Title: SHexCer 34:2;O2

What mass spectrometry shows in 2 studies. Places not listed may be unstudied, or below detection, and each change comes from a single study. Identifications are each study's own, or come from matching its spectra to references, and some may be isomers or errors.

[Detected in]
- HCT116 spheroids (Homo sapiens) [1 study]
- HT-29 spheroids (Homo sapiens) [1 study]
- kidney (Mus musculus) [1 study]